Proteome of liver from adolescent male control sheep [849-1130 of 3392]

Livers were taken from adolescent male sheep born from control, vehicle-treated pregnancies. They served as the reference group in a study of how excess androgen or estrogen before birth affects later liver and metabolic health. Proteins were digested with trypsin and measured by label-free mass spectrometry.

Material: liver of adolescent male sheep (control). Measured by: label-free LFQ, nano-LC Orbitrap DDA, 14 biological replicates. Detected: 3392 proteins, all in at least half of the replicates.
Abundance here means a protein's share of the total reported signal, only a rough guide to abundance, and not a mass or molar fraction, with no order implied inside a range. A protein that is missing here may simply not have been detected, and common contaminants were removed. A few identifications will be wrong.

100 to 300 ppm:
gene_name	protein	matched_species
CMAS	Cytidine monophosphate N-acetylneuraminic acid synthetase	Sus scrofa
DDX1	DEAD (Asp-Glu-Ala-Asp) box helicase 1	Sus scrofa
GBA3	Uncharacterized protein	Bos taurus
LOC101108419	Uncharacterized protein	Ovis aries
PSMC6	26S proteasome regulatory subunit 10B	Bos taurus

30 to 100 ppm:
gene	protein_name	organism
A0A287AYE9	Sulfotransferase	Sus scrofa
A1BG	Alpha-1-B glycoprotein	Ovis aries
A1CF	APOBEC1 complementation factor	Bos taurus
ABAT	4-aminobutyrate aminotransferase	Bos taurus
ABCA6	ATP binding cassette subfamily A member 6	Ovis aries
ACAA1	Acetyl-CoA acyltransferase 1	Bos taurus
ACO1	Cytoplasmic aconitate hydratase	Bos taurus
ACO2	Aconitate hydratase, mitochondrial	Ovis aries
ACP6	Acid phosphatase 6, lysophosphatidic	Ovis aries
ACSM2A	ACSM2A protein	Bos taurus
ACSM3	Acyl-CoA synthetase medium chain family member 3	Sus scrofa
ADHFE1	Alcohol dehydrogenase, iron containing 1	Ovis aries
AGT	Angiotensinogen	Ovis aries
AKR1A1	Aldo-keto reductase family 1 member A1	Bos taurus
ALDH7A1	Aldehyde dehydrogenase 7 family member A1	Equus caballus
AMT	Aminomethyltransferase	Ovis aries
ANK3	Ankyrin 3	Ovis aries
ANXA4	Annexin A4	Bos taurus
ANXA5	Annexin	Ovis aries
ANXA7	Annexin	Ovis aries
AOC3	Amine oxidase	Bos taurus
AP1B1	AP complex subunit beta	Bos taurus
AP2A2	AP-2 complex subunit alpha-2	Bos taurus
AP2M1	AP-2 complex subunit mu	Bos taurus
APOH	Beta-2-glycoprotein 1	Bos taurus
ARF4	ADP-ribosylation factor 4	Bos taurus
ARF6	ADP-ribosylation factor 6	Sus scrofa
ARHGDIB	Rho GDP-dissociation inhibitor 2	Bos taurus
ARL6IP1	ADP ribosylation factor like GTPase 6 interacting protein 1	Bos taurus
ARPC1B	Actin-related protein 2/3 complex subunit	Sus scrofa
ARPC4	Actin-related protein 2/3 complex subunit 4	Bos taurus
ASL	Uncharacterized protein	Sus scrofa
ATIC	5-aminoimidazole-4-carboxamide ribonucleotide formyltransferase/IMP cyclohydrolase	Ovis aries
ATP5PB	ATP synthase peripheral stalk subunit b, mitochondrial	Bos taurus
B3VSB6	Proteasome subunit beta type	Ovis aries
BCAP31	B-cell receptor-associated protein 31	Bos taurus
BCKDHB	2-oxoisovalerate dehydrogenase subunit beta, mitochondrial	Bos taurus
BLVRB	Biliverdin reductase B	Ovis aries
C3	Complement component C3	Ovis aries
C5	Complement C5	Ovis aries
CACYBP	Calcyclin-binding protein	Bos taurus
CARKD	ATP-dependent (S)-NAD(P)H-hydrate dehydratase	Ovis aries
CD81	Tetraspanin	Ovis aries
CDA	Cytidine deaminase	Sus scrofa
CFDP2	Craniofacial development protein 2	Bos taurus
CLYBL	Citrate lyase beta like	Ovis aries
COL1A1	Collagen type I alpha 1 chain	Ovis aries
COL6A3	Collagen type VI alpha 3 chain	Bos taurus
COLGALT1	Collagen beta(1-O)galactosyltransferase 1	Ovis aries
COPE	Coatomer subunit epsilon	Bos taurus
CORO1C	Coronin	Bos taurus
COX6C	Cytochrome c oxidase subunit 6C	Bos taurus
CSRP1	Cysteine and glycine-rich protein 1	Bos taurus
CSTB	Cystatin-B	Ovis aries
CTNNB1	Catenin beta-1	Bos taurus
CTNND1	Catenin delta 1	Ovis aries
CYP2B6	Cytochrome P450 family 2 subfamily B member 6	Ovis aries
CYP51A1	Cytochrome P450 family 51 subfamily A member 1	Ovis aries
DDC	Dopa decarboxylase	Ovis aries
DDX17	DEAD-box helicase 17	Sus scrofa
DDX31	RNA helicase	Ovis aries
DES	Desmin	Bos taurus
DHCR24	24-dehydrocholesterol reductase	Ovis aries
DNAJA1	DnaJ homolog subfamily A member 1	Bos taurus
DNAJC3	DnaJ homolog subfamily C member 3	Bos taurus
DNPEP	Aspartyl aminopeptidase	Bos taurus
EIF2S3	Eukaryotic translation initiation factor 2 subunit 3	Bos taurus
ELOC	Elongin-C	Bos taurus
EPM2AIP1	EPM2A interacting protein 1	Ovis aries
ERLIN2	Erlin-2	Bos taurus
ERO1A	Endoplasmic reticulum oxidoreductase 1 alpha	Ovis aries
FARSB	FARSB protein	Bos taurus
FBLN1	Fibulin-1	Equus caballus
FERMT2	Fermitin family member 2	Bos taurus
FKBP11	Peptidyl-prolyl cis-trans isomerase FKBP11	Bos taurus
FKBP1A	Peptidyl-prolyl cis-trans isomerase FKBP1A	Bos taurus
FLOT1	Flotillin-1	Bos taurus
FTCD	Uncharacterized protein	Bos taurus
G6PC	Glucose-6-phosphatase	Ovis aries
GALK1	Galactokinase 1	Ovis aries
GAMT	Guanidinoacetate N-methyltransferase	Sus scrofa
GCDH	Glutaryl-CoA dehydrogenase, mitochondrial	Sus scrofa
GDI1	Rab GDP dissociation inhibitor alpha	Bos taurus
GLOD4	Glyoxalase domain containing 4	Bos taurus
GLRX	Glutaredoxin-1	Bos taurus
GNAI2	G protein subunit alpha i2	Bos taurus
GNB1	G protein subunit beta 1	Ovis aries
GNPDA1	Glucosamine-6-phosphate isomerase	Ovis aries
GOT1	Aspartate aminotransferase, cytoplasmic	Sus scrofa
GPHN	Uncharacterized protein	Sus scrofa
GSR	Uncharacterized protein	Bos taurus
GSTM1	Glutathione S-transferase Mu 1	Bos taurus
H2AZ2/H2AZ1	Histone H2A.V	Ovis aries
HMGB1	High mobility group protein B1	Bos taurus
HNRNPH1	Heterogeneous nuclear ribonucleoprotein H1	Sus scrofa
HNRNPR	Heterogeneous nuclear ribonucleoprotein R	Bos taurus
HSD17B12	Hydroxysteroid 17-beta dehydrogenase 12	Ovis aries
HSD3B7	3 beta-hydroxy-delta 5-C27-steroid oxidoreductase	Bos taurus
HSPA4	Uncharacterized protein	Ovis aries
HSPG2	Heparan sulfate proteoglycan 2	Bos taurus
IAH1	Isoamyl acetate-hydrolyzing esterase 1 homolog	Bos taurus
IDI1	Isopentenyl-diphosphate delta isomerase 1	Ovis aries
IDO2	Indoleamine 2,3-dioxygenase 2	Ovis aries
IGF2R	Insulin like growth factor 2 receptor	Ovis aries
ILK	Scaffold protein ILK	Bos taurus
IMMT	MICOS complex subunit MIC60	Ovis aries
IQGAP1	IQ motif containing GTPase activating protein 1	Ovis aries
ITGB1	Integrin beta-1	Ovis aries
ITIH2	Inter-alpha-trypsin inhibitor heavy chain 2	Ovis aries
KRT19	Keratin, type I cytoskeletal 19	Bos taurus
LAP3	Cytosol aminopeptidase	Sus scrofa
LASP1	LIM and SH3 domain protein 1	Bos taurus
LGMN	Legumain	Ovis aries
LOC100146977	UDP-glucuronosyltransferase	Equus caballus
LOC100524873	Cytochrome b-c1 complex subunit 6	Sus scrofa
LOC101106641	Uncharacterized protein	Ovis aries
LOC101107056	Uncharacterized protein	Ovis aries
LOC101107831	Glutathione S-transferase	Capra hircus
LOC101109035	5-hydroxyisourate hydrolase	Ovis aries
LOC101110134	Uncharacterized protein	Ovis aries
LOC101117129	Uncharacterized protein	Ovis aries
LOC101117657	Methyltransferase like 7A	Bos taurus
LOC101119509	Uncharacterized protein	Ovis aries
LOC105608805	Uncharacterized protein	Ovis aries
LOC106990122	Uncharacterized protein	Ovis aries
LOC283398	Succinate-CoA ligase subunit beta	Bos taurus
LOC396685	Serpin domain-containing protein	Sus scrofa
LOC511161	Nicotinamide N-methyltransferase	Bos taurus
LOC617696	Complement component 4A	Bos taurus
LPP	LIM domain containing preferred translocation partner in lipoma	Bos taurus
MACROD1	ADP-ribose glycohydrolase MACROD1	Bos taurus
MAP4	Microtubule-associated protein	Ovis aries
MCCC2	Methylcrotonoyl-CoA carboxylase 2	Bos taurus
MCFD2	Multiple coagulation factor deficiency 2	Bos taurus
MECR	Mitochondrial trans-2-enoyl-CoA reductase	Ovis aries
MSRA	Methionine sulfoxide reductase A	Ovis aries
MTR	Methionine synthase	Bos taurus
MVK	Mevalonate kinase	Ovis aries
MYH10	Myosin heavy chain 10	Ovis aries
MYH9	Myosin heavy chain 9	Ovis aries
NAAA	N-acylethanolamine acid amidase	Ovis aries
NAGA	N-acetylgalactosaminidase alpha	Ovis aries
NANS	N-acetylneuraminate synthase	Bos taurus
NDUFA12	NADH dehydrogenase [ubiquinone] 1 alpha subcomplex subunit 12	Bos taurus
NDUFA8	NADH dehydrogenase [ubiquinone] 1 alpha subcomplex subunit 8	Ovis aries
NDUFB10	NADH dehydrogenase [ubiquinone] 1 beta subcomplex subunit 10	Bos taurus
NDUFB8	NADH dehydrogenase [ubiquinone] 1 beta subcomplex subunit 8, mitochondrial	Bos taurus
NDUFB9	NADH:ubiquinone oxidoreductase subunit B9	Ovis aries
NDUFS2	NADH dehydrogenase [ubiquinone] iron-sulfur protein 2, mitochondrial	Bos taurus
NDUFS8	NADH dehydrogenase [ubiquinone] iron-sulfur protein 8, mitochondrial	Bos taurus
NPEPPS	Aminopeptidase	Ovis aries
NQO2	N-ribosyldihydronicotinamide:quinone reductase 2	Ovis aries
O77512	Glycine N-phenylacetyltransferase	Bos taurus
P00974	Pancreatic trypsin inhibitor	Bos taurus
PACSIN3	Protein kinase C and casein kinase substrate in neurons 3	Ovis aries
PC	Pyruvate carboxylase	Ovis aries
PCBP2	Uncharacterized protein	Sus scrofa
PDE4A	Phosphodiesterase	Sus scrofa
PDHB	Uncharacterized protein	Ovis aries
PDLIM5	PDZ and LIM domain 5	Ovis aries
PGM2	Phosphoglucomutase 2	Ovis aries
PINK1	PTEN induced putative kinase 1	Equus caballus
PLIN3	Perilipin	Capra hircus
PON2	Uncharacterized protein	Ovis aries
POSTN	Periostin	Ovis aries
PPA1	Pyrophosphatase (inorganic) 1	Ovis aries
PPP1CB	Serine/threonine-protein phosphatase PP1-beta catalytic subunit	Bos taurus
PPP2CA/PPP2CB	Serine/threonine-protein phosphatase 2A catalytic subunit alpha isoform	Bos taurus
PPP2R2A	Serine/threonine-protein phosphatase 2A 55 kDa regulatory subunit B alpha isoform	Sus scrofa
PRDX1	Peroxiredoxin-1	Bos taurus
PRDX3	Peroxiredoxin 3	Equus caballus
PRODH2	Hydroxyproline dehydrogenase	Bos taurus
PSAP	Prosaposin	Ovis aries
PSMA6	Proteasome subunit alpha type-6	Bos taurus
PSMB2	Proteasome subunit beta type-2	Bos taurus
PSMB3	Proteasome subunit beta type-3	Bos taurus
PSMB4	Proteasome subunit beta type-4	Bos taurus
PSMC2	26S proteasome regulatory subunit 7	Bos taurus
PSMC3	Proteasome 26S subunit, ATPase 3	Equus caballus
PSMC4	26S proteasome regulatory subunit 6B	Bos taurus
PSMD11	26S proteasome non-ATPase regulatory subunit 11	Bos taurus
PSMD12	26S proteasome non-ATPase regulatory subunit 12	Bos taurus
PSMD3	26S proteasome non-ATPase regulatory subunit 3	Bos taurus
PTGES2	Prostaglandin E synthase 2	Bos taurus
PYGL	Alpha-1,4 glucan phosphorylase	Sus scrofa
Q3LRQ1	Vitronectin	Capra hircus
Q6QA71	Methylenetetrahydrofolate dehydrogenase	Sus scrofa
QPRT	Nicotinate-nucleotide pyrophosphorylase [carboxylating]	Bos taurus
RAB14	Ras-related protein Rab-14	Sus scrofa
RAB1A	Ras-related protein Rab-1A	Sus scrofa
RAD23B	UV excision repair protein RAD23 homolog B	Bos taurus
RANBP1	Ran-specific GTPase-activating protein	Bos taurus
RARS1	Arginine--tRNA ligase, cytoplasmic	Bos taurus
RBMX	RNA-binding motif protein, X chromosome	Bos taurus
RDX	Radixin	Equus caballus
RETSAT	Retinol saturase	Ovis aries
RPL11	Large ribosomal subunit protein uL5	Bos taurus
RPL13	Large ribosomal subunit protein eL13	Bos taurus
RPL14	Large ribosomal subunit protein eL14	Bos taurus
RPL17	Large ribosomal subunit protein uL22	Bos taurus
RPL18A	Large ribosomal subunit protein eL20	Bos taurus
RPL22	Large ribosomal subunit protein eL22	Sus scrofa
RPL23A	Large ribosomal subunit protein uL23	Bos taurus
RPL27A	Large ribosomal subunit protein uL15	Bos taurus
RPS10	Small ribosomal subunit protein eS10	Bos taurus
RPS17	Small ribosomal subunit protein eS17	Bos taurus
RPS18	Small ribosomal subunit protein uS13	Bos taurus
RPS19	Small ribosomal subunit protein eS19	Bos taurus
RPS20	Small ribosomal subunit protein uS10	Bos taurus
RPS23	Ribosomal protein S23	Ovis aries
RPS24	Small ribosomal subunit protein eS24	Bos taurus
RPS27A/UBA52	Ubiquitin-ribosomal protein eS31 fusion protein	Bos taurus
RPS5	Small ribosomal subunit protein uS7	Bos taurus
RPS6	Small ribosomal subunit protein eS6	Bos taurus
RPS9	Small ribosomal subunit protein uS4	Bos taurus
RTCB	RNA-splicing ligase RtcB homolog	Bos taurus
S100A10	Protein S100-A10	Bos taurus
SCLY	Selenocysteine lyase	Bos taurus
SDHC	Succinate dehydrogenase cytochrome b560 subunit, mitochondrial	Bos taurus
SEC13	SEC13 homolog, nuclear pore and COPII coat complex component	Ovis aries
SEPHS2	Uncharacterized protein	Ovis aries
SEPTIN11	Septin-11	Bos taurus
SEPTIN2	Septin-2	Bos taurus
SERHL2	Serine hydrolase like 2	Ovis aries
SFPQ	Splicing factor proline and glutamine rich	Bos taurus
SH3BGRL3	SH3 domain-binding glutamic acid-rich-like protein 3	Bos taurus
SHMT2	Serine hydroxymethyltransferase 2	Sus scrofa
SIRT3	NAD-dependent protein deacetylase	Ovis aries
SLC25A11	Mitochondrial 2-oxoglutarate/malate carrier protein	Ovis aries
SLC25A6		Ovis aries
SLC4A1	Anion exchange protein	Ovis aries
SMC4	Structural maintenance of chromosomes protein	Bos taurus
SNX5	Sorting nexin	Ovis aries
STARD10	StAR related lipid transfer domain containing 10	Equus caballus
STBD1	Starch binding domain 1	Ovis aries
STIP1	Stress-induced-phosphoprotein 1	Bos taurus
SYNCRIP	Uncharacterized protein	Sus scrofa
TAGLN	Transgelin	Equus caballus
TBC1D15	TBC1 domain family member 15	Bos taurus
TECR	Very-long-chain enoyl-CoA reductase	Bos taurus
TFG	Uncharacterized protein	Bos taurus
TIMM13	Translocase of inner mitochondrial membrane 13	Equus caballus
TMEM205	Transmembrane protein 205	Ovis aries
TNC	Tenascin C	Ovis aries
TPM2	Tropomyosin 2	Equus caballus
TPM4	Tropomyosin alpha-4 chain	Sus scrofa
TPP2	Tripeptidyl peptidase 2	Ovis aries
TPT1	Translationally-controlled tumor protein	Bos taurus
TTC36	Tetratricopeptide repeat protein 36	Bos taurus
TTPA	Alpha-tocopherol transfer protein	Ovis aries
UAP1	UDP-N-acteylglucosamine pyrophosphorylase 1	Bos taurus
UBA1	Ubiquitin-like modifier-activating enzyme 1	Bos taurus
UBE2L3	Ubiquitin-conjugating enzyme E2 L3	Bos taurus
UBE2N	Ubiquitin-conjugating enzyme E2 N	Bos taurus
UFL1	UFM1 specific ligase 1	Ovis aries
UGGT1	UDP-glucose glycoprotein glucosyltransferase 1	Ovis aries
URAD	2-oxo-4-hydroxy-4-carboxy-5-ureidoimidazoline decarboxylase	Bos taurus
UROC1	Urocanate hydratase 1	Ovis aries
UROD	Uroporphyrinogen decarboxylase	Ovis aries
UTRN	Utrophin	Ovis aries
W5NU07	Uncharacterized protein	Ovis aries
W5NX41	Uncharacterized protein	Ovis aries
W5P6S5	Nicotinate-nucleotide pyrophosphorylase [carboxylating]	Ovis aries
W5PCR3	Uncharacterized protein	Ovis aries
W5PFF9	Uncharacterized protein	Ovis aries
W5PHZ3	UDP-glucuronosyltransferase	Ovis aries
W5Q0X5	Uncharacterized protein	Ovis aries
W5Q7I2	Uncharacterized protein	Ovis aries
W5Q937	Uncharacterized protein	Ovis aries
War-076	Transmembrane protein C257L	African swine fever virus
WARS1	Tryptophan--tRNA ligase, cytoplasmic	Bos taurus
XPO1	Exportin 1	Equus caballus
XYLB	Xylulose kinase	Bos taurus
YBX1	Uncharacterized protein	Sus scrofa
YWHAQ	14-3-3 protein theta	Bos taurus
ZC3HAV1		Ovis aries
ZNF423	Zinc finger protein 423	Equus caballus